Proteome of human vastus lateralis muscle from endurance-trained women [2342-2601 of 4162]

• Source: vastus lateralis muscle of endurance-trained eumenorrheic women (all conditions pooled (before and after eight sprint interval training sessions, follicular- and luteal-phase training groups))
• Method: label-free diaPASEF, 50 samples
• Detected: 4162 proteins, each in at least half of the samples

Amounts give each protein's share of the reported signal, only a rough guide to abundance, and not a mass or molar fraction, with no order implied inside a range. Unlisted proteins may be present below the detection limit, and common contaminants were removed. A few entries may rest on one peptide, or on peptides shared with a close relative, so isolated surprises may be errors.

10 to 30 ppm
Symbol	Description
ABCB10	ATP-binding cassette sub-family B member 10, mitochondrial
ABHD5	1-acylglycerol-3-phosphate O-acyltransferase ABHD5
ACOX1	Peroxisomal acyl-coenzyme A oxidase 1
ACSF3	Malonate--CoA ligase ACSF3, mitochondrial
ACSS3	Acyl-CoA synthetase short-chain family member 3, mitochondrial
AFM	Afamin
AGRN	Agrin
AHCYL2	Adenosylhomocysteinase 3
AKR1C3	Aldo-keto reductase family 1 member C3
ALDH1A2	Retinal dehydrogenase 2
ALDH1L2	Mitochondrial 10-formyltetrahydrofolate dehydrogenase
AMZ2	Archaemetzincin-2
ANO10	Anoctamin-10
ANOS1	Anosmin-1
AP4S1	AP-4 complex subunit sigma-1
APOE	Apolipoprotein E
ARHGAP17	Rho GTPase-activating protein 17
ARL8A	ADP-ribosylation factor-like protein 8A
ARMC8	Armadillo repeat-containing protein 8
ARMCX1	Armadillo repeat-containing X-linked protein 1
ASB2	Ankyrin repeat and SOCS box protein 2
ATP2B3	Plasma membrane calcium-transporting ATPase 3
ATP6V1C1	V-type proton ATPase subunit C 1
BNIP1	Vesicle transport protein SEC20
BROX	BRO1 domain-containing protein BROX
BUB3	Mitotic checkpoint protein BUB3
C1QC	Complement C1q subcomponent subunit C
C4BPA	C4b-binding protein alpha chain
CAPRIN1	Caprin-1
CBX3	Chromobox protein homolog 3
CC2D1A	Coiled-coil and C2 domain-containing protein 1A
CCDC22	Coiled-coil domain-containing protein 22
CD44	CD44 antigen
CD93	Complement component C1q receptor
CDC5L	Cell division cycle 5-like protein
CENPV	Centromere protein V
CHMP2A	Charged multivesicular body protein 2a
CHORDC1	Cysteine and histidine-rich domain-containing protein 1
CIAO2A	Cytosolic iron-sulfur assembly component 2A
CLIC2	Chloride intracellular channel protein 2
CLIC4	Chloride intracellular channel protein 4
CLNS1A	Methylosome subunit pICln
CLPX	ATP-dependent clpX-like chaperone, mitochondrial
CMA1	Chymase
CNIH4	Protein cornichon homolog 4
COA1	Cytochrome c oxidase assembly factor 1 homolog
COA7	Cytochrome c oxidase assembly factor 7
COPB1	Coatomer subunit beta
COX6A1	Cytochrome c oxidase subunit 6A1, mitochondrial
COX7A2L	Cytochrome c oxidase subunit 7A2-like, mitochondrial
COX8A	Cytochrome c oxidase subunit 8A, mitochondrial
CSK	Tyrosine-protein kinase CSK
CSNK1D	Casein kinase I isoform delta
CSNK2B	Casein kinase II subunit beta
CST3	Cystatin-C
CTNNA1	Catenin alpha-1
CYFIP1	Cytoplasmic FMR1-interacting protein 1
DDRGK1	DDRGK domain-containing protein 1
DECR2	Peroxisomal 2,4-dienoyl-CoA reductase [(3E)-enoyl-CoA-producing]
DEK	Protein DEK
ECHDC2	Enoyl-CoA hydratase domain-containing protein 2, mitochondrial
ECSIT	Evolutionarily conserved signaling intermediate in Toll pathway, mitochondrial
EIF2B5	Translation initiation factor eIF2B subunit epsilon
EIF4E3	Eukaryotic translation initiation factor 4E type 3
EIF6	Eukaryotic translation initiation factor 6
EMC3	ER membrane protein complex subunit 3
EMC9	ER membrane protein complex subunit 9
EPB41L2	Band 4.1-like protein 2
ERI3	ERI1 exoribonuclease 3
ERMP1	Endoplasmic reticulum metallopeptidase 1
FAF2	FAS-associated factor 2
FAM120B	Constitutive coactivator of peroxisome proliferator-activated receptor gamma
FBLN1	Fibulin-1
FBLN2	Fibulin-2
FMR1	Fragile X messenger ribonucleoprotein 1
FOCAD	Focadhesin
GBP2	Guanylate-binding protein 2
GCLC	Glutamate--cysteine ligase catalytic subunit
GLTP	Glycolipid transfer protein
GMPR	GMP reductase 1
GNAO1	Guanine nucleotide-binding protein G(o) subunit alpha
GNAQ	Guanine nucleotide-binding protein G(q) subunit alpha
GNB1	Guanine nucleotide-binding protein G(I)/G(S)/G(T) subunit beta-1
GNPDA2	Glucosamine-6-phosphate deaminase 2
GOSR2	Golgi SNAP receptor complex member 2
GPC1	Glypican-1
GRSF1	G-rich sequence factor 1
GSPT2	Eukaryotic peptide chain release factor GTP-binding subunit ERF3B
GSTT2/GSTT2B	Glutathione S-transferase theta-2
H2AC21	Histone H2A type 2-B
HACD1	Very-long-chain (3R)-3-hydroxyacyl-CoA dehydratase 1
HCCS	Holocytochrome c-type synthase
HDLBP	Vigilin
HGH1	Protein HGH1 homolog
HMBS	Porphobilinogen deaminase
HNRNPUL2	Heterogeneous nuclear ribonucleoprotein U-like protein 2
HOMER2	Homer protein homolog 2
HSPH1	Heat shock protein 105 kDa
IGHG3	Immunoglobulin heavy constant gamma 3
IGHV5-51	Immunoglobulin heavy variable 5-51
IGLV1-47	Immunoglobulin lambda variable 1-47
IGLV3-21	Immunoglobulin lambda variable 3-21
IGLV3-25	Immunoglobulin lambda variable 3-25
INPPL1	Phosphatidylinositol 3,4,5-trisphosphate 5-phosphatase 2
ITCH	E3 ubiquitin-protein ligase Itchy homolog
ITGA5	Integrin alpha-5
IVL	Involucrin
JPT2	Jupiter microtubule associated homolog 2
KBTBD13	Kelch repeat and BTB domain-containing protein 13
KDSR	3-ketodihydrosphingosine reductase
KHSRP	Far upstream element-binding protein 2
KRAS	GTPase KRas
KYAT3	Kynurenine--oxoglutarate transaminase 3
LAMTOR5	Ragulator complex protein LAMTOR5
LCLAT1	Lysocardiolipin acyltransferase 1
LCP1	Plastin-2
LIN7A	Protein lin-7 homolog A
LMNB1	Lamin-B1
LMOD1	Leiomodin-1
LPIN1	Phosphatidate phosphatase LPIN1
LSM5	U6 snRNA-associated Sm-like protein LSm5
LSM8	U6 snRNA-associated Sm-like protein LSm8
LYRM4	LYR motif-containing protein 4
MAN2C1	Alpha-mannosidase 2C1
MAPK3	Mitogen-activated protein kinase 3
MBNL2/MBNL1	Muscleblind-like protein 2
MED13	Mediator of RNA polymerase II transcription subunit 13
MFN1	Mitofusin-1
MINPP1	Multiple inositol polyphosphate phosphatase 1
MPC1	Mitochondrial pyruvate carrier 1
MRC2	C-type mannose receptor 2
MRPL14	Large ribosomal subunit protein uL14m
MRPL16	Large ribosomal subunit protein uL16m
MRPL17	Large ribosomal subunit protein bL17m
MRPL23	Large ribosomal subunit protein uL23m
MRPL28	Large ribosomal subunit protein bL28m
MRPL38	Large ribosomal subunit protein mL38
MRPL55	Large ribosomal subunit protein mL55
MRPS10	Small ribosomal subunit protein uS10m
MRPS21	Small ribosomal subunit protein bS21m
MRRF	Ribosome-recycling factor, mitochondrial
MT-CO3	Cytochrome c oxidase subunit 3
MTAP	S-methyl-5'-thioadenosine phosphorylase
MTFR1L	Mitochondrial fission regulator 1-like
MTOR	Serine/threonine-protein kinase mTOR
MVP	Major vault protein
MYL9	Myosin regulatory light polypeptide 9
NARS2	Asparaginyl-tRNA synthetase
NBAS	NBAS subunit of NRZ tethering complex
NDRG1	Protein NDRG1
NDUFAF7	Protein arginine methyltransferase NDUFAF7, mitochondrial
NFIX	Nuclear factor 1 X-type
NGLY1	Peptide-N(4)-(N-acetyl-beta-glucosaminyl)asparagine amidase
NOP56	Nucleolar protein 56
NRDC	Nardilysin
NSUN2	RNA cytosine C(5)-methyltransferase NSUN2
NUBP1	Cytosolic Fe-S cluster assembly factor NUBP1
NUDCD2	NudC domain-containing protein 2
NUDT14	Uridine diphosphate glucose pyrophosphatase NUDT14
NUDT19	Acyl-coenzyme A diphosphatase NUDT19
OSBPL11	Oxysterol-binding protein-related protein 11
OSBPL6	Oxysterol-binding protein-related protein 6
OSBPL9	Oxysterol-binding protein-related protein 9
P4HA1	Prolyl 4-hydroxylase subunit alpha-1
PCM1	Pericentriolar material 1 protein
PCNA	Proliferating cell nuclear antigen
PCYT1A	Choline-phosphate cytidylyltransferase A
PDLIM2	PDZ and LIM domain protein 2
PECAM1	Platelet endothelial cell adhesion molecule
PF4/PF4V1	Platelet factor 4
PITPNB	Phosphatidylinositol transfer protein beta isoform
PLA2G4C	Cytosolic phospholipase A2 gamma
PLEKHF1	Pleckstrin homology domain-containing family F member 1
PMVK	Phosphomevalonate kinase
POFUT1	GDP-fucose protein O-fucosyltransferase 1
PPIL3	Peptidyl-prolyl cis-trans isomerase-like 3
PPP1R1A	Protein phosphatase 1 regulatory subunit 1A
PPT1	Palmitoyl-protein thioesterase 1
PRUNE1	Exopolyphosphatase PRUNE1
PSIP1	PC4 and SFRS1-interacting protein
PTGES3	Prostaglandin E synthase 3
PTMA	Prothymosin alpha
RECQL	ATP-dependent DNA helicase Q1
RETREG1	Reticulophagy regulator 1
RGN	Regucalcin
RIC8A	Chaperone Ric-8A
RNF14	E3 ubiquitin-protein ligase RNF14
RNF170	E3 ubiquitin-protein ligase RNF170
RNF181	E3 ubiquitin-protein ligase RNF181
RNMT	mRNA cap guanine-N(7) methyltransferase
RPUSD4	Pseudouridylate synthase RPUSD4, mitochondrial
RTL8C	Retrotransposon Gag-like protein 8C
RWDD4	RWD domain-containing protein 4
RYR3	Ryanodine receptor 3
SAMHD1	Deoxynucleoside triphosphate triphosphohydrolase SAMHD1
SAT2	Thialysine N-epsilon-acetyltransferase
SCN4A	Sodium channel protein type 4 subunit alpha
SDCBP	Syntenin-1
SEC13	Protein SEC13 homolog
SEC61A1	Protein transport protein Sec61 subunit alpha isoform 1
SELENOW	Selenoprotein W
SERPINA6	Corticosteroid-binding globulin
SERPINH1	Serpin H1
SETD3	Actin-histidine N-methyltransferase
SH3BGRL3	SH3 domain-binding glutamic acid-rich-like protein 3
SH3GLB2	Endophilin-B2
SH3KBP1	SH3 domain-containing kinase-binding protein 1
SIAE	Sialate O-acetylesterase
SKIC3	Superkiller complex protein 3
SLC25A15	Mitochondrial ornithine transporter 1
SLC25A46	Mitochondrial outer membrane protein SLC25A46
SLC30A9	Proton-coupled zinc antiporter SLC30A9, mitochondrial
SLC44A2	Choline transporter-like protein 2
SMAD1/SMAD5	Mothers against decapentaplegic homolog 1
SMYD2	N-lysine methyltransferase SMYD2
SNRNP70	U1 small nuclear ribonucleoprotein 70 kDa
SNRPD1	Small nuclear ribonucleoprotein Sm D1
SNX12	Sorting nexin-12
SNX27	Sorting nexin-27
SORT1	Sortilin
SPAG7	Sperm-associated antigen 7
SPCS2	Signal peptidase complex subunit 2
SRP54	Signal recognition particle subunit SRP54
SRP68	Signal recognition particle subunit SRP68
STAT1	Signal transducer and activator of transcription 1-alpha/beta
STAT5B	Signal transducer and activator of transcription 5B
TARS2	Threonine--tRNA ligase, mitochondrial
TBCB	Tubulin-folding cofactor B
TBK1	Serine/threonine-protein kinase TBK1
TEFM	Transcription elongation factor, mitochondrial
THAP4	Peroxynitrite isomerase THAP4
THBS4	Thrombospondin-4
THTPA	Thiamine-triphosphatase
TIA1	Cytotoxic granule associated RNA binding protein TIA1
TIMM17B	Mitochondrial import inner membrane translocase subunit Tim17-B
TK2	Thymidine kinase 2, mitochondrial
TM7SF2	Delta(14)-sterol reductase TM7SF2
TMED9	Transmembrane emp24 domain-containing protein 9
TMEM120A	Transmembrane protein 120A
TMEM230	Transmembrane protein 230
TMEM263	Transmembrane protein 263
TMUB1	Transmembrane and ubiquitin-like domain-containing protein 1
TOMM34	Mitochondrial import receptor subunit TOM34
TPD52	Tumor protein D52
TPPP	Tubulin polymerization-promoting protein
TRA2B	Transformer-2 protein homolog beta
TRPT1	tRNA 2'-phosphotransferase 1
UBA2	SUMO-activating enzyme subunit 2
UBE2H	Ubiquitin-conjugating enzyme E2 H
UBFD1	Ubiquitin domain-containing protein UBFD1
UBR3	E3 ubiquitin-protein ligase UBR3
VAMP2	Vesicle-associated membrane protein 2
VCPIP1	Deubiquitinating protein VCPIP1
VPS13A	Intermembrane lipid transfer protein VPS13A
VPS13C	Intermembrane lipid transfer protein VPS13C
VPS25	Vacuolar protein-sorting-associated protein 25
VPS53	Vacuolar protein sorting-associated protein 53 homolog
WASHC4	WASH complex subunit 4
WBP2	WW domain-binding protein 2
XPO4	Exportin-4